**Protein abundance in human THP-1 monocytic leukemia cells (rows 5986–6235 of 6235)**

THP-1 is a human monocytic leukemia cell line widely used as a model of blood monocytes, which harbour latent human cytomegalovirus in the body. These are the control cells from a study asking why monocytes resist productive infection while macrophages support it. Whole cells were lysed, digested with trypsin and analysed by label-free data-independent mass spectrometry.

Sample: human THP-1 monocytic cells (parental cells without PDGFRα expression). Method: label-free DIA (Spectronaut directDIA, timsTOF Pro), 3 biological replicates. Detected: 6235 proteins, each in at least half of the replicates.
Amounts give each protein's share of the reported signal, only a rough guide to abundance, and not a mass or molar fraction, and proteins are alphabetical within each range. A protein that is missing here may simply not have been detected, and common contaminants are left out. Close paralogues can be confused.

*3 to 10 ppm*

| gene | protein |
| --- | --- |
| ABHD17B | Alpha/beta hydrolase domain-containing protein 17B |
| ABITRAM | Protein Abitram |
| ACBD6 | Acyl-CoA-binding domain-containing protein 6 |
| ACTR5 | Actin-related protein 5 |
| ADAMTS2 | A disintegrin and metalloproteinase with thrombospondin motifs 2 |
| AFAP1 | Actin filament-associated protein 1 |
| AFF4 | AF4/FMR2 family member 4 |
| AGRN | Agrin |
| AKAP10 | A-kinase anchor protein 10, mitochondrial |
| ANK2 | Ankyrin-2 |
| ANKRD28 | Serine/threonine-protein phosphatase 6 regulatory ankyrin repeat subunit A |
| APOBEC3F | DNA dC->dU-editing enzyme APOBEC-3F |
| APPL2 | DCC-interacting protein 13-beta |
| ASPM | Abnormal spindle-like microcephaly-associated protein |
| ATN1 | Atrophin-1 |
| ATP8B4 | Probable phospholipid-transporting ATPase IM |
| B4GALT7 | Beta-1,4-galactosyltransferase 7 |
| BARX1 | Homeobox protein BarH-like 1 |
| BIRC5 | Baculoviral IAP repeat-containing protein 5 |
| BOLA3 | BolA-like protein 3 |
| BTBD9 | BTB/POZ domain-containing protein 9 |
| C1GALT1C1 | C1GALT1-specific chaperone 1 |
| C1orf198 | Uncharacterized protein C1orf198 |
| C3 | Complement C3 |
| CABIN1 | Calcineurin-binding protein cabin-1 |
| CACUL1 | CDK2-associated and cullin domain-containing protein 1 |
| CASP10 | Caspase-10 |
| CBR4 | 3-oxoacyl-[acyl-carrier-protein] reductase |
| CCDC82 | Coiled-coil domain-containing protein 82 |
| CCDC85C | Coiled-coil domain-containing protein 85C |
| CCNL1 | Cyclin-L1 |
| CD14 | Monocyte differentiation antigen CD14 |
| CENPE | Centromere-associated protein E |
| CENPN | Centromere protein N |
| CERS1 | Ceramide synthase 1 |
| CFAP410 | Cilia- and flagella-associated protein 410 |
| CGREF1 | Cell growth regulator with EF hand domain protein 1 |
| CHFR | E3 ubiquitin-protein ligase CHFR |
| CKAP2L | Cytoskeleton-associated protein 2-like |
| CNOT6 | CCR4-NOT transcription complex subunit 6 |
| COL6A2 | Collagen alpha-2(VI) chain |
| COMMD8 | COMM domain-containing protein 8 |
| COP1 | E3 ubiquitin-protein ligase COP1 |
| CRBN | Protein cereblon |
| CREBBP | CREB-binding protein |
| CRELD1 | Protein disulfide isomerase CRELD1 |
| CRTC1 | CREB-regulated transcription coactivator 1 |
| CUL9 | Cullin-9 |
| DCP1B | mRNA-decapping enzyme 1B |
| DCUN1D4 | DCN1-like protein 4 |
| DHX40 | Probable ATP-dependent RNA helicase DHX40 |
| DIS3L | DIS3-like exonuclease 1 |
| DNAAF2 | Protein kintoun |
| DNAJC14 | DnaJ homolog subfamily C member 14 |
| DOHH | Deoxyhypusine hydroxylase |
| EBAG9 | Receptor-binding cancer antigen expressed on SiSo cells |
| EDEM2 | ER degradation-enhancing alpha-mannosidase-like protein 2 |
| EIF2AK3 | Eukaryotic translation initiation factor 2-alpha kinase 3 |
| ERICH1 | Glutamate-rich protein 1 |
| ESRRA | Steroid hormone receptor ERR1 |
| EXOG | Nuclease EXOG, mitochondrial |
| EYA3 | Protein phosphatase EYA3 |
| F13A1 | Coagulation factor XIII A chain |
| FAM117B | Protein FAM117B |
| FARP2 | FERM, ARHGEF and pleckstrin domain-containing protein 2 |
| FBXW9 | F-box/WD repeat-containing protein 9 |
| FERRY3 | Ferry endosomal RAB5 effector complex subunit 3 |
| FIGN | Fidgetin |
| FIGNL1 | Fidgetin-like protein 1 |
| FPGT | Fucose-1-phosphate guanylyltransferase |
| FSTL1 | Follistatin-related protein 1 |
| GBP4 | Guanylate-binding protein 4 |
| GGNBP2 | Gametogenetin-binding protein 2 |
| GPC4 | Glypican-4 |
| GPSM1 | G-protein-signaling modulator 1 |
| GSDME | Gasdermin-E |
| HAUS2 | HAUS augmin-like complex subunit 2 |
| HECA | Headcase protein homolog |
| HMGXB4 | HMG domain-containing protein 4 |
| HOXA11 | Homeobox protein Hox-A11 |
| ICA1 | Islet cell autoantigen 1 |
| ICE2 | Little elongation complex subunit 2 |
| IGSF1 | Immunoglobulin superfamily member 1 |
| INO80 | Chromatin-remodeling ATPase INO80 |
| INTS15 | Integrator complex subunit 15 |
| IRF2BPL | Probable E3 ubiquitin-protein ligase IRF2BPL |
| ITGB7 | Integrin beta-7 |
| ITPR3 | Inositol 1,4,5-trisphosphate-gated calcium channel ITPR3 |
| JADE1 | Protein Jade-1 |
| JADE2 | E3 ubiquitin-protein ligase Jade-2 |
| KANSL1 | KAT8 regulatory NSL complex subunit 1 |
| KIF18B | Kinesin-like protein KIF18B |
| KIZ | Centrosomal protein kizuna |
| KLHL36 | Kelch-like protein 36 |
| KMT2D | Histone-lysine N-methyltransferase 2D |
| LANCL3 | LanC-like protein 3 |
| LDB1 | LIM domain-binding protein 1 |
| LDLRAP1 | Low density lipoprotein receptor adapter protein 1 |
| LIMK2 | LIM domain kinase 2 |
| LLGL1 | Lethal(2) giant larvae protein homolog 1 |
| LPGAT1 | Acyl-CoA:lysophosphatidylglycerol acyltransferase 1 |
| LRRK1 | Leucine-rich repeat serine/threonine-protein kinase 1 |
| MAP3K11 | Mitogen-activated protein kinase kinase kinase 11 |
| MAP3K6 | Mitogen-activated protein kinase kinase kinase 6 |
| MAPKAP1 | Target of rapamycin complex 2 subunit MAPKAP1 |
| MCM10 | Protein MCM10 homolog |
| MCOLN2 | Mucolipin-2 |
| MDFIC | MyoD family inhibitor domain-containing protein |
| MED13L | Mediator of RNA polymerase II transcription subunit 13-like |
| MED7 | Mediator of RNA polymerase II transcription subunit 7 |
| MEGF8 | Multiple epidermal growth factor-like domains protein 8 |
| MFSD3 | Major facilitator superfamily domain-containing protein 3 |
| MINK1 | Misshapen-like kinase 1 |
| MUL1 | Mitochondrial ubiquitin ligase activator of NFKB 1 |
| MUTYH | Adenine DNA glycosylase |
| NCOA6 | Nuclear receptor coactivator 6 |
| NDUFAB1 | Acyl carrier protein, mitochondrial |
| NES | Nestin |
| NIN | Ninein |
| NPAT | Protein NPAT |
| NPRL3 | GATOR1 complex protein NPRL3 |
| NSD1 | Histone-lysine N-methyltransferase, H3 lysine-36 specific |
| NSL1 | Kinetochore-associated protein NSL1 homolog |
| OIP5 | Protein Mis18-beta |
| OSBPL11 | Oxysterol-binding protein-related protein 11 |
| OSBPL3 | Oxysterol-binding protein-related protein 3 |
| OSGEPL1 | tRNA N6-adenosine threonylcarbamoyltransferase, mitochondrial |
| PANK1 | Pantothenate kinase 1 |
| PANK2 | Pantothenate kinase 2, mitochondrial |
| PARG | Poly(ADP-ribose) glycohydrolase |
| PCMTD1 | Protein-L-isoaspartate O-methyltransferase domain-containing protein 1 |
| PDE4DIP | Myomegalin |
| PEX1 | Peroxisomal ATPase PEX1 |
| PHF19 | PHD finger protein 19 |
| PHF21A | PHD finger protein 21A |
| PIAS3 | E3 SUMO-protein ligase PIAS3 |
| PIK3CA | Phosphatidylinositol 4,5-bisphosphate 3-kinase catalytic subunit alpha isoform |
| PIP5K1A | Phosphatidylinositol 4-phosphate 5-kinase type-1 alpha |
| PLAU | Urokinase-type plasminogen activator |
| PLCL2 | Inactive phospholipase C-like protein 2 |
| PLEKHG2 | Pleckstrin homology domain-containing family G member 2 |
| PLEKHM2 | Pleckstrin homology domain-containing family M member 2 |
| POFUT2 | GDP-fucose protein O-fucosyltransferase 2 |
| POLE2 | DNA polymerase epsilon subunit 2 |
| POMGNT1 | Protein O-linked-mannose beta-1,2-N-acetylglucosaminyltransferase 1 |
| POMGNT2 | Protein O-linked-mannose beta-1,4-N-acetylglucosaminyltransferase 2 |
| POMK | Protein O-mannose kinase |
| POT1 | Protection of telomeres protein 1 |
| PRKCQ | Protein kinase C theta type |
| PTPRG | Receptor-type tyrosine-protein phosphatase gamma |
| PTPRK | Receptor-type tyrosine-protein phosphatase kappa |
| PWWP2A | PWWP domain-containing protein 2A |
| RAB2B | Ras-related protein Rab-2B |
| RAB43 | Ras-related protein Rab-43 |
| RAD54L | DNA repair and recombination protein RAD54-like |
| RAI1 | Retinoic acid-induced protein 1 |
| RB1CC1 | RB1-inducible coiled-coil protein 1 |
| RBFA | Putative ribosome-binding factor A, mitochondrial |
| RBL1 | Retinoblastoma-like protein 1 |
| RBM47 | RNA-binding protein 47 |
| RC3H1 | Roquin-1 |
| RCN3 | Reticulocalbin-3 |
| REEP3 | Receptor expression-enhancing protein 3 |
| RFXAP | Regulatory factor X-associated protein |
| RGP1 | RAB6A-GEF complex partner protein 2 |
| RNPC3 | RNA-binding region-containing protein 3 |
| ROGDI | Protein rogdi homolog |
| RP9 | Retinitis pigmentosa 9 protein |
| RRAS2 | Ras-related protein R-Ras2 |
| RTP4 | Receptor-transporting protein 4 |
| S100A8 | Protein S100-A8 |
| S100A9 | Protein S100-A9 |
| SDCCAG8 | Serologically defined colon cancer antigen 8 |
| SEMG1 | Semenogelin-1 |
| SENP1 | Sentrin-specific protease 1 |
| SERGEF | Secretion-regulating guanine nucleotide exchange factor |
| SGO2 | Shugoshin 2 |
| SIN3B | Paired amphipathic helix protein Sin3b |
| SINHCAF | SIN3-HDAC complex-associated factor |
| SKAP2 | Src kinase-associated phosphoprotein 2 |
| SLC41A3 | Solute carrier family 41 member 3 |
| SLX4 | Structure-specific endonuclease subunit SLX4 |
| SNAP47 | Synaptosomal-associated protein 47 |
| SNAPC4 | snRNA-activating protein complex subunit 4 |
| SNX14 | Sorting nexin-14 |
| SNX15 | Sorting nexin-15 |
| SNX20 | Sorting nexin-20 |
| SPECC1L | Cytospin-A |
| SPINDOC | Spindlin interactor and repressor of chromatin-binding protein |
| STARD3 | StAR-related lipid transfer protein 3 |
| STK11 | Serine/threonine-protein kinase STK11 |
| STRADA | STE20-related kinase adapter protein alpha |
| STRIP2 | Striatin-interacting protein 2 |
| SUOX | Sulfite oxidase, mitochondrial |
| SVIL | Supervillin |
| SYNM | Synemin |
| SYNPO2 | Synaptopodin-2 |
| TAB2 | TGF-beta-activated kinase 1 and MAP3K7-binding protein 2 |
| TAF1 | Transcription initiation factor TFIID subunit 1 |
| TAMM41 | Phosphatidate cytidylyltransferase, mitochondrial |
| TANGO2 | Transport and Golgi organization protein 2 homolog |
| TAPBPL | Tapasin-related protein |
| TBC1D2 | TBC1 domain family member 2A |
| TBC1D22A | TBC1 domain family member 22A |
| TBC1D8B | TBC1 domain family member 8B |
| THUMPD2 | U6 snRNA (guanine-N(2))-methyltransferase THUMPD2 |
| TIGAR | Fructose-2,6-bisphosphatase TIGAR |
| TLK1 | Serine/threonine-protein kinase tousled-like 1 |
| TMEM168 | Transmembrane protein 168 |
| TMT1A | Thiol S-methyltransferase TMT1A |
| TNIK | TRAF2 and NCK-interacting protein kinase |
| TPRKB | EKC/KEOPS complex subunit TPRKB |
| TRANK1 | TPR and ankyrin repeat-containing protein 1 |
| TRIM16 | Tripartite motif-containing protein 16 |
| TRIM36 | E3 ubiquitin-protein ligase TRIM36 |
| TWNK | Twinkle mtDNA helicase |
| TXNDC16 | Thioredoxin domain-containing protein 16 |
| UBE2J2 | Ubiquitin-conjugating enzyme E2 J2 |
| UBR3 | E3 ubiquitin-protein ligase UBR3 |
| UCK1 | Uridine-cytidine kinase 1 |
| USP18 | Ubl carboxyl-terminal hydrolase 18 |
| USP37 | Ubiquitin carboxyl-terminal hydrolase 37 |
| VEZF1 | Vascular endothelial zinc finger 1 |
| WDSUB1 | WD repeat, SAM and U-box domain-containing protein 1 |
| WRAP73 | WD repeat-containing protein WRAP73 |
| XPA | DNA repair protein complementing XP-A cells |
| YDJC | Carbohydrate deacetylase |
| YOD1 | Ubiquitin thioesterase OTU1 |
| YY1AP1 | YY1-associated protein 1 |
| ZBTB21 | Zinc finger and BTB domain-containing protein 21 |
| ZBTB24 | Zinc finger and BTB domain-containing protein 24 |
| ZFAND2B | AN1-type zinc finger protein 2B |
| ZFC3H1 | Zinc finger C3H1 domain-containing protein |
| ZHX1 | Zinc fingers and homeoboxes protein 1 |
| ZHX3 | Zinc fingers and homeoboxes protein 3 |
| ZNF131 | Zinc finger protein 131 |
| ZNF143 | Zinc finger protein 143 |
| ZNF274 | Neurotrophin receptor-interacting factor homolog |
| ZNF362 | Zinc finger protein 362 |
| ZNHIT6 | Box C/D snoRNA protein 1 |

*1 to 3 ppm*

| gene | protein |
| --- | --- |
| C18orf21 | UPF0711 protein C18orf21 |
| CAMLG | Guided entry of tail-anchored proteins factor CAMLG |
| EIF5A2 | Eukaryotic translation initiation factor 5A-2 |
| HAUS7 | HAUS augmin-like complex subunit 7 |
| JUP | Junction plakoglobin |
| LIAS | Lipoyl synthase, mitochondrial |
| SUPT20H | Transcription factor SPT20 homolog |
| ZFAND5 | AN1-type zinc finger protein 5 |

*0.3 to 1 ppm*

| gene | protein |
| --- | --- |
| DST | Dystonin |
| SACS | Sacsin |